Eny2 Transcription and mRNA export factor ENY2, Rattus norvegicus [D3ZWF5]

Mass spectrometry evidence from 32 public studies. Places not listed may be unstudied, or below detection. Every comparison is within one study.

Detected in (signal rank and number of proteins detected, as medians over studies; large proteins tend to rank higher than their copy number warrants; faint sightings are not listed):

• RCS cells: no. 1300 of 3400 (1 study)
• cardiomyocytes: no. 1400 of 4000 (1 study)
• INS-1E cells: no. 1800 of 6300 (2 studies, 1400 to 2200)
• testis: no. 1600 of 4400 (2 studies, 1100 to 2100)
• bone marrow mesenchymal stromal cells: no. 2100 of 7300 (1 study)
• cortical neurons: no. 1500 of 3300 (2 studies, 1300 to 1800)
• oligodendrocyte precursor cells: no. 1600 of 3400 (1 study)
• cerebellum molecular layer: no. 2000 of 5100 (1 study)
• astrocytes: no. 1800 of 3700 (1 study)
• atrial cardiomyocytes: no. 2000 of 4400 (1 study)
• INS-1 cells: no. 2100 of 4600 (1 study)
• PC12 cells: no. 2000 of 3900 (1 study)
• glomerulus: no. 2600 of 6200 (1 study)
• liver: no. 2300 of 4600 (3 studies, 1900 to 2600)
• frontal cortex: no. 2400 of 4800 (1 study)
• heart: no. 2900 of 6400 (3 studies, 2600 to 4200)
• medial prefrontal cortex: no. 2400 of 4500 (1 study)
• kidney: no. 2600 of 5100 (3 studies, 1600 to 3300)
• cerebellar white matter: no. 2700 of 4900 (1 study)
• kidney tubules: no. 3000 of 5900 (1 study)
• hippocampus: no. 3300 of 6400 (4 studies, 2100 to 4000)
• neurointermediate lobe of pituitary: no. 3600 of 7400 (2 studies, 3400 to 3800)
• cultured neuronal cells: no. 4000 of 6300 (1 study)
• lung: no. 4800 of 7600 (2 studies, 3000 to 6600)

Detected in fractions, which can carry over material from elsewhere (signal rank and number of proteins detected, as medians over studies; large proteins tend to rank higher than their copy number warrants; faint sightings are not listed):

• INS-1E cells, cytoplasm: no. 1400 of 6800 (1 study)
• INS-1E cells, nucleus: no. 1900 of 9300 (1 study)

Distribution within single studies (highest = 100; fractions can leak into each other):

• testis 100, lung 53, kidney 46
• fractions of INS-1E cells: cytoplasm 100, nucleus 73, whole 49, membranes 5

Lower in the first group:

• membrane-enriched fraction of rat L6 myoblast cell line differentiated into myotubes | 7-day myotubes vs undifferentiated myoblasts | 1.5-fold (n=3)

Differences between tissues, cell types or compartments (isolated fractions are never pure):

• femoral bone tissue of rats | defect callus with scaffold vs contralateral bone, diabetic rats, 21 days | 1.5-fold higher (n=4)
• Rattus norvegicus INS-1E cells | membrane fraction vs total lysate | 9.7-fold lower (n=3)
• Rattus norvegicus | testis vs kidney | 2.2-fold higher (n=4)